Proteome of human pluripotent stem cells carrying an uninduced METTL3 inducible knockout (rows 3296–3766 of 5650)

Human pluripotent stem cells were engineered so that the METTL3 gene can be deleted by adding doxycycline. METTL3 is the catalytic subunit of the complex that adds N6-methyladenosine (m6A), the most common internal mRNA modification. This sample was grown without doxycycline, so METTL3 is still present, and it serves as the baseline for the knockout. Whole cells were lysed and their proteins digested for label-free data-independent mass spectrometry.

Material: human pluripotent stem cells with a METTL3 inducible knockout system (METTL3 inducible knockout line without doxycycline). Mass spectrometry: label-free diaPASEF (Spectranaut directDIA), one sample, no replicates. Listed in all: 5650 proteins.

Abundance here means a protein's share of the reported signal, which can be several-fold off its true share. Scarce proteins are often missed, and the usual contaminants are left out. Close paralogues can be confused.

rank,gene name,accession,share (ppm)
3296,CKS2,P33552,38
3297,GCLM,P48507,38
3298,CWC15,Q9P013,38
3299,GRIPAP1,Q4V328,38
3300,BCL7C,Q8WUZ0,38
3301,NCDN,Q9UBB6,38
3302,NBN,O60934,38
3303,TDRP,Q86YL5,38
3304,NDUFS6,O75380,38
3305,UBE2G2,P60604,38
3306,TTI2,Q6NXR4,38
3307,SEL1L,Q9UBV2,38
3308,COMMD10,Q9Y6G5,38
3309,METTL2A,Q96IZ6,38
3310,DAPK3,O43293,38
3311,SELENON,Q9NZV5,38
3312,EXOC8,Q8IYI6,38
3313,EIF2AK4,Q9P2K8,38
3314,NUBP1,P53384,38
3315,FGFR4,P22455,38
3316,HOOK1,Q9UJC3,38
3317,CLPTM1L,Q96KA5,38
3318,PON2,Q15165,38
3319,STRN,O43815,38
3320,GALK1,P51570,38
3321,GPT2,Q8TD30,38
3322,CERS6,Q6ZMG9,38
3323,ARMCX3,Q9UH62,38
3324,KBTBD7,Q8WVZ9,38
3325,EXT2,Q93063,38
3326,WDR44,Q5JSH3,38
3327,NEDD4L,Q96PU5,38
3328,GEMIN8,Q9NWZ8,38
3329,CDK7,P50613,38
3330,EXOSC3,Q9NQT5,38
3331,PRIM1,P49642,38
3332,TCTN3,Q6NUS6,37
3333,VPS28,Q9UK41,37
3334,TRUB1,Q8WWH5,37
3335,KAT7,O95251,37
3336,PPM1H,Q9ULR3,37
3337,KIF20A,O95235,37
3338,ACOT2/ACOT1,P49753,37
3339,PPA2,Q9H2U2,37
3340,ATG5,Q9H1Y0,37
3341,GIT1,Q9Y2X7,37
3342,PGM2L1,Q6PCE3,37
3343,MRPS17,Q9Y2R5,37
3344,LIMS1,P48059,37
3345,METTL17,Q9H7H0,37
3346,GRB7,Q14451,37
3347,ACAD8,Q9UKU7,37
3348,AAGAB,Q6PD74,37
3349,MVK,Q03426,37
3350,RPRD2,Q5VT52,37
3351,NGDN,Q8NEJ9,37
3352,VCAN,P13611,37
3353,RIOK2,Q9BVS4,37
3354,MLH1,P40692,37
3355,ABHD17B,Q5VST6,37
3356,TRAPPC5,Q8IUR0,37
3357,WDR74,Q6RFH5,37
3358,RPS19BP1,Q86WX3,37
3359,MX1,P20591,37
3360,SFSWAP,Q12872,37
3361,ASL,P04424,37
3362,DLGAP4,Q9Y2H0,37
3363,RIPK1,Q13546,37
3364,UQCC2,Q9BRT2,37
3365,N4BP1,O75113,37
3366,ABRAXAS2,Q15018,37
3367,SIRT3,Q9NTG7,37
3368,ATP2B4,P23634,37
3369,DNAJC16,Q9Y2G8,37
3370,PIGU,Q9H490,37
3371,CYB5R2,Q6BCY4,37
3372,DNAJC19,Q96DA6,37
3373,LDLR,P01130,37
3374,PLIN2,Q99541,37
3375,COPS7A,Q9UBW8,37
3376,SCYL1,Q96KG9,37
3377,VPS26B,Q4G0F5,36
3378,COG1,Q8WTW3,36
3379,PRIM2,P49643,36
3380,SETD1A,O15047,36
3381,TRAM1,Q15629,36
3382,RMDN3,Q96TC7,36
3383,EEFSEC,P57772,36
3384,PTPN23,Q9H3S7,36
3385,TTF1,Q15361,36
3386,PPM1A,P35813,36
3387,PTGS1,P23219,36
3388,OSBPL9,Q96SU4,36
3389,NOVA2,Q9UNW9,36
3390,MSI2,Q96DH6,36
3391,UBE2A,P49459,36
3392,TOX4,O94842,36
3393,DCK,P27707,36
3394,ADNP2,Q6IQ32,36
3395,HSD17B11,Q8NBQ5,36
3396,SCML2,Q9UQR0,36
3397,GLIPR2,Q9H4G4,36
3398,SLC12A2,P55011,36
3399,YIPF3,Q9GZM5,36
3400,TOM1,O60784,36
3401,KYAT3,Q6YP21,36
3402,H2BC1,Q96A08,36
3403,ZNF48,Q96MX3,36
3404,CTSA,P10619,36
3405,NAPG,Q99747,36
3406,NSMCE1,Q8WV22,36
3407,TNKS,O95271,36
3408,RAB3GAP1,Q15042,36
3409,COQ7,Q99807,36
3410,CD46,P15529,36
3411,PRPS2,P11908,36
3412,MED23,Q9ULK4,36
3413,ATG16L1,Q676U5,36
3414,CFAP20,Q9Y6A4,36
3415,RAF1,P04049,36
3416,FADS1,O60427,36
3417,GPN2,Q9H9Y4,36
3418,RNASEH2A,O75792,36
3419,MT-ND4,P03905,36
3420,MCAM,P43121,36
3421,CDCA2,Q69YH5,36
3422,MAPK8,P45983,36
3423,RRP8,O43159,36
3424,VAMP8,Q9BV40,36
3425,EXOC2,Q96KP1,36
3426,PLGRKT,Q9HBL7,36
3427,POLR2D,O15514,36
3428,ALKBH5,Q6P6C2,36
3429,GRK2,P25098,35
3430,BOLA3,Q53S33,35
3431,KAT8,Q9H7Z6,35
3432,URB2,Q14146,35
3433,TFB1M,Q8WVM0,35
3434,GNB4,Q9HAV0,35
3435,KCTD14,Q9BQ13,35
3436,HSPA13,P48723,35
3437,EIF2B4,Q9UI10,35
3438,MTPAP,Q9NVV4,35
3439,UBAC2,Q8NBM4,35
3440,PTDSS1,P48651,35
3441,PYCR3,Q53H96,35
3442,BPHL,Q86WA6,35
3443,CDK12,Q9NYV4,35
3444,HS2ST1,Q7LGA3,35
3445,TKFC,Q3LXA3,35
3446,ASCC1,Q8N9N2,35
3447,POLR3B,Q9NW08,35
3448,L2HGDH,Q9H9P8,35
3449,STXBP2,Q15833,35
3450,BABAM2,Q9NXR7,35
3451,MMAB,Q96EY8,35
3452,NPC1,O15118,35
3453,XXYLT1,Q8NBI6,35
3454,PLOD2,O00469,35
3455,RWDD1,Q9H446,35
3456,MCL1,Q07820,35
3457,LSR,Q86X29,35
3458,GNG12,Q9UBI6,35
3459,ACSS2,Q9NR19,35
3460,GPC1,P35052,35
3461,DHRS4,Q9BTZ2,35
3462,DOCK7,Q96N67,35
3463,ARID2,Q68CP9,35
3464,CEMIP2,Q9UHN6,35
3465,CD276,Q5ZPR3,35
3466,INTS13,Q9NVM9,35
3467,SLC25A17,O43808,35
3468,NSUN5,Q96P11,35
3469,UGT3A2,Q3SY77,35
3470,SUZ12,Q15022,35
3471,DCP2,Q8IU60,35
3472,NTHL1,P78549,35
3473,CHST14,Q8NCH0,35
3474,RBBP6,Q7Z6E9,35
3475,ARRB2,P32121,35
3476,PIP4P1,Q86T03,35
3477,FAM118B,Q9BPY3,34
3478,C1GALT1,Q9NS00,34
3479,PIGT,Q969N2,34
3480,NSMCE3,Q96MG7,34
3481,SELENBP1,Q13228,34
3482,GATAD2B,Q8WXI9,34
3483,ZNF24,P17028,34
3484,MTOR,P42345,34
3485,NAXE,Q8NCW5,34
3486,PRKAA1,Q13131,34
3487,MTIF2,P46199,34
3488,ANKS1A,Q92625,34
3489,SLTM,Q9NWH9,34
3490,P4HA2,O15460,34
3491,SP3,Q02447,34
3492,EXOC7,Q9UPT5,34
3493,NDC80,O14777,34
3494,GALE,Q14376,34
3495,ARL6IP4,Q66PJ3,34
3496,SNAP29,O95721,34
3497,EXTL2,Q9UBQ6,34
3498,PIR,O00625,34
3499,GOLGA5,Q8TBA6,34
3500,PRPF39,Q86UA1,34
3501,ATRX,P46100,34
3502,MIOS,Q9NXC5,34
3503,FBXW11,Q9UKB1,34
3504,LDHD,Q86WU2,34
3505,MED22,Q15528,34
3506,LRRFIP2,Q9Y608,34
3507,CDKN2AIPNL,Q96HQ2,34
3508,BDH1,Q02338,34
3509,WDR45B,Q5MNZ6,34
3510,NF1,P21359,34
3511,CHCHD1,Q96BP2,34
3512,TYMS,P04818,34
3513,CHURC1,Q8WUH1,34
3514,UAP1,Q16222,34
3515,INTS7,Q9NVH2,34
3516,SCAF11,Q99590,34
3517,DPH5,Q9H2P9,33
3518,PCBD2,Q9H0N5,33
3519,TCEAL4,Q96EI5,33
3520,DNASE2,O00115,33
3521,ZSCAN10,Q96SZ4,33
3522,HVCN1,Q96D96,33
3523,RPS6KA1,Q15418,33
3524,MPI,P34949,33
3525,CCDC117,Q8IWD4,33
3526,HSDL2,Q6YN16,33
3527,PTGES2,Q9H7Z7,33
3528,PDP1,Q9P0J1,33
3529,TRIM59,Q8IWR1,33
3530,TRAPPC2L,Q9UL33,33
3531,C5orf22,Q49AR2,33
3532,MORC2,Q9Y6X9,33
3533,ATP6V0A2,Q9Y487,33
3534,GOLGB1,Q14789,33
3535,DCTN4,Q9UJW0,33
3536,THOC7,Q6I9Y2,33
3537,TYW1,Q9NV66,33
3538,KIFC1,Q9BW19,33
3539,SH3BP1,Q9Y3L3,33
3540,NARS2,Q96I59,33
3541,QPRT,Q15274,33
3542,GUF1,Q8N442,33
3543,LMCD1,Q9NZU5,33
3544,ARMC8,Q8IUR7,33
3545,EIF2AK2,P19525,33
3546,BCAM,P50895,33
3547,AFG2A,Q8NB90,33
3548,ABI2,Q9NYB9,33
3549,POLE,Q07864,33
3550,TERF2IP,Q9NYB0,33
3551,FASTKD1,Q53R41,33
3552,NEK9,Q8TD19,33
3553,NRBF2,Q96F24,33
3554,SCRIB,Q14160,33
3555,RWDD4,Q6NW29,33
3556,RNF25,Q96BH1,32
3557,WDR48,Q8TAF3,32
3558,ARID1B,Q8NFD5,32
3559,TUT1,Q9H6E5,32
3560,NOM1,Q5C9Z4,32
3561,SNF8,Q96H20,32
3562,HMG20A,Q9NP66,32
3563,SPECC1,Q5M775,32
3564,NOA1,Q8NC60,32
3565,PTPRF,P10586,32
3566,ZIC2,O95409,32
3567,VPS18,Q9P253,32
3568,MCRIP1,C9JLW8,32
3569,GNA11,P29992,32
3570,PPFIBP1,Q86W92,32
3571,IFT27,Q9BW83,32
3572,ZNF217,O75362,32
3573,MGA,Q8IWI9,32
3574,DPP9,Q86TI2,32
3575,MRPS16,Q9Y3D3,32
3576,CCDC97,Q96F63,32
3577,HEBP2,Q9Y5Z4,32
3578,PAM16,Q9Y3D7,32
3579,REXO4,Q9GZR2,32
3580,MED4,Q9NPJ6,32
3581,PRKAB1,Q9Y478,32
3582,GPAA1,O43292,32
3583,BCL2L13,Q9BXK5,32
3584,UHRF1,Q96T88,32
3585,RAP1GDS1,P52306,32
3586,USP11,P51784,32
3587,CDC42EP4,Q9H3Q1,32
3588,TOLLIP,Q9H0E2,32
3589,DOHH,Q9BU89,32
3590,IMPACT,Q9P2X3,32
3591,RABL6,Q3YEC7,32
3592,SNX4,O95219,31
3593,QSOX2,Q6ZRP7,31
3594,NKRF,O15226,31
3595,PTCD1,O75127,31
3596,UFSP2,Q9NUQ7,31
3597,MMTAG2,Q9BU76,31
3598,MED1,Q15648,31
3599,LNPK,Q9C0E8,31
3600,CORO2A,Q92828,31
3601,PCSK9,Q8NBP7,31
3602,CCDC25,Q86WR0,31
3603,PARL,Q9H300,31
3604,PPP3R1,P63098,31
3605,IRF3,Q14653,31
3606,TP53I11,O14683,31
3607,DHRS7B,Q6IAN0,31
3608,FOXRED1,Q96CU9,31
3609,LGALS3,P17931,31
3610,EXOC6B,Q9Y2D4,31
3611,TMED3,Q9Y3Q3,31
3612,MRI1,Q9BV20,31
3613,SRA1,Q9HD15,31
3614,PEX11B,O96011,31
3615,BNIP3L,O60238,31
3616,SLC12A9,Q9BXP2,31
3617,CBX2,Q14781,31
3618,IRF2BP1,Q8IU81,31
3619,SPARC,P09486,31
3620,MED24,O75448,31
3621,PDE6D,O43924,31
3622,SLC39A10,Q9ULF5,31
3623,RAB33B,Q9H082,31
3624,AKAP8,O43823,31
3625,ARHGAP35,Q9NRY4,31
3626,ZNF384,Q8TF68,31
3627,YJU2,Q9BW85,31
3628,RARS2,Q5T160,31
3629,WNK1,Q9H4A3,31
3630,ABHD16A,O95870,31
3631,CAMK2G,Q13555,31
3632,CAB39,Q9Y376,31
3633,GAA,P10253,31
3634,STEEP1,Q9H5V9,31
3635,SPECC1L,Q69YQ0,31
3636,MAP3K7,O43318,31
3637,STAM,Q92783,30
3638,EIF2D,P41214,30
3639,GNL3L,Q9NVN8,30
3640,GMEB2,Q9UKD1,30
3641,OCLN,Q16625,30
3642,NEMP1,O14524,30
3643,ARSL,P51690,30
3644,MRPL51,Q4U2R6,30
3645,MON2,Q7Z3U7,30
3646,WDCP,Q9H6R7,30
3647,EPS15,P42566,30
3648,PPIL2,Q13356,30
3649,CDKN2AIP,Q9NXV6,30
3650,PBXIP1,Q96AQ6,30
3651,PATL1,Q86TB9,30
3652,NCKIPSD,Q9NZQ3,30
3653,INTS5,Q6P9B9,30
3654,GAMT,Q14353,30
3655,ERI3,O43414,30
3656,USP19,O94966,30
3657,RCOR1,Q9UKL0,30
3658,RGS10,O43665,30
3659,RBFOX2,O43251,30
3660,WASHC5,Q12768,30
3661,LZTFL1,Q9NQ48,30
3662,STXBP3,O00186,30
3663,SMG1,Q96Q15,30
3664,ARHGEF16,Q5VV41,30
3665,NDUFAF4,Q9P032,30
3666,ACYP1,P07311,30
3667,ITPR2,Q14571,30
3668,GNG10,P50151,30
3669,TMEM41A,Q96HV5,30
3670,TMEM209,Q96SK2,30
3671,IPO8,O15397,30
3672,RNASET2,O00584,30
3673,KLHL7,Q8IXQ5,30
3674,CCDC59,Q9P031,30
3675,AAK1,Q2M2I8,30
3676,MB21D2,Q8IYB1,30
3677,NGLY1,Q96IV0,30
3678,DNAAF2,Q9NVR5,30
3679,CCDC12,Q8WUD4,30
3680,OCIAD2,Q56VL3,30
3681,NKAP,Q8N5F7,30
3682,ADK,P55263,30
3683,KIF3A,Q9Y496,30
3684,UTP23,Q9BRU9,30
3685,PPP2R5C,Q13362,30
3686,CHD1L,Q86WJ1,30
3687,SPG21,Q9NZD8,30
3688,DHRS11,Q6UWP2,30
3689,MFN2,O95140,30
3690,FNBP4,Q8N3X1,30
3691,RLF,Q13129,30
3692,HLTF,Q14527,30
3693,MEX3A,A1L020,30
3694,SUGP1,Q8IWZ8,30
3695,ISG20L2,Q9H9L3,30
3696,PRKD2,Q9BZL6,30
3697,RBM38,Q9H0Z9,30
3698,BCL10,O95999,30
3699,NOPCHAP1,Q8N5I9,30
3700,ANLN,Q9NQW6,30
3701,TRAPPC6B,Q86SZ2,30
3702,ARHGAP17,Q68EM7,30
3703,ARHGEF7,Q14155,30
3704,UBXN4,Q92575,30
3705,RABGGTB,P53611,29
3706,NAF1,Q96HR8,29
3707,PXDN,Q92626,29
3708,GOSR2,O14653,29
3709,LZIC,Q8WZA0,29
3710,ANAPC5,Q9UJX4,29
3711,SV2A,Q7L0J3,29
3712,SH3KBP1,Q96B97,29
3713,TBC1D9B,Q66K14,29
3714,GMPPB,Q9Y5P6,29
3715,POLE3,Q9NRF9,29
3716,ACTR10,Q9NZ32,29
3717,CAPN5,O15484,29
3718,YIF1B,Q5BJH7,29
3719,VTI1B,Q9UEU0,29
3720,POLR3E,Q9NVU0,29
3721,ACSF2,Q96CM8,29
3722,VIPAS39,Q9H9C1,29
3723,PANK4,Q9NVE7,29
3724,GNB1L,Q9BYB4,29
3725,HPCA,P84074,29
3726,TOP3B,O95985,29
3727,MIS18BP1,Q6P0N0,29
3728,ATP2C1,P98194,29
3729,RNASEH2C,Q8TDP1,29
3730,H3-7,Q5TEC6,29
3731,OARD1,Q9Y530,29
3732,RAD54L2,Q9Y4B4,29
3733,EPB41L5,Q9HCM4,29
3734,FARS2,O95363,29
3735,DCAKD,Q8WVC6,29
3736,CFAP298,P57076,29
3737,WASHC4,Q2M389,29
3738,TMEM30A,Q9NV96,29
3739,NADK2,Q4G0N4,29
3740,PIGS,Q96S52,29
3741,PANK3,Q9H999,29
3742,PLBD1,Q6P4A8,29
3743,RIGI,O95786,29
3744,CDS2,O95674,29
3745,GDF3,Q9NR23,29
3746,AMOTL1,Q8IY63,29
3747,SPG7,Q9UQ90,29
3748,DNAAF10,Q96MX6,29
3749,MED15,Q96RN5,29
3750,POLR3F,Q9H1D9,29
3751,FN3K,Q9H479,29
3752,FPGS,Q05932,29
3753,ZNF598,Q86UK7,29
3754,EIF4ENIF1,Q9NRA8,29
3755,UBP1,Q9NZI7,29
3756,TJP2,Q9UDY2,29
3757,NDRG1,Q92597,29
3758,CENPF,P49454,29
3759,DTL,Q9NZJ0,29
3760,PRDM14,Q9GZV8,29
3761,SMC5,Q8IY18,29
3762,SEC16A,O15027,29
3763,FBXL19,Q6PCT2,29
3764,KDM2B,Q8NHM5,29
3765,PPP6R1,Q9UPN7,29
3766,MSH3,P20585,29